**UDP-N-acetylgalactosamine**

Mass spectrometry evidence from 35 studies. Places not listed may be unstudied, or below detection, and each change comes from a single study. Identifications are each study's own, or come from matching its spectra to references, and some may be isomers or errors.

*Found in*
liver (Mus musculus) [2 studies]
gastrocnemius muscle (Mus musculus) [2 studies]
eggs (Aedes albopictus) [1 study]
L1 larva (Caenorhabditis elegans) [1 study]
milk (Capra hircus) [1 study]
liver (Danio rerio) [1 study]
pancreas (Homo sapiens) [1 study]
keratinocytes (Homo sapiens) [1 study]
melanoma cells (Homo sapiens) [1 study]
sputum (Homo sapiens) [1 study]
fibroblasts (Homo sapiens) [1 study]
BeWo cells (Homo sapiens) [1 study]
pluripotent stem cells (Homo sapiens) [1 study]
induced neurons (Homo sapiens) [1 study]
A549 cells (Homo sapiens) [1 study]
A549 cells (Homo sapiens with Rickettsia parkeri) [1 study]
amniotic fluid (Homo sapiens) [1 study]
IMR-90 cells (Homo sapiens) [1 study]
cerebellum (Homo sapiens) [1 study]
lymphoblastoid cell lines (Homo sapiens) [1 study]
iPSC-derived neural progenitor cells (Homo sapiens) [1 study]
iPSC-derived forebrain neurons (Homo sapiens) [1 study]
bone marrow (Mus musculus) [1 study]
NIH-3T3 cells (Mus musculus) [1 study]
glioblastoma neurospheres (Mus musculus) [1 study]
placenta (Mus musculus) [1 study]
kidney cortex (Mus musculus) [1 study]
intestinal organoids (Mus musculus) [1 study]
podocytes (Mus musculus) [1 study]
macrophages (Mus musculus) [1 study]
lung airways (Mus musculus) [1 study]
heart (Mus musculus) [1 study]
lung tumor-derived cell lines (Mus musculus) [1 study]
infected red blood cells (Plasmodium falciparum with Homo sapiens) [1 study]
right atrium (Rattus norvegicus) [1 study]
cultured cells (Synechococcus elongatus) [1 study]

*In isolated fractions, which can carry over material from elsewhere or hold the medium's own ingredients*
egg, polar extract (Apis mellifera) [1 study]

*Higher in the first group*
high-fat diet with 1.5% BHA vs high-fat diet alone — liver of adult male and female C57BL/6J mice — 1.8-fold (n=14)
house dust mite sensitization vs saline, filtered air — microdissected lung airways of adult male BALB/c mice — 2-fold (n=8)
p38 gamma knockdown vs scrambled control — human MDA-MB-231 breast cancer cells — 2.3-fold (n=10)
25 min ischemia with 30 min reperfusion vs non-ischemic control — right atrial tissue of ex vivo Langendorff-perfused rat hearts — 3.3-fold (n=3)

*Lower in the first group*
10 mM fructose (24 h) vs control — mouse intestinal organoids cultured in IntestiCult medium — 1.5-fold (n=3)
IFN-gamma vs untreated — human keratinocyte lines (BS4, HAHA, PAK) in culture — 5-fold (n=3)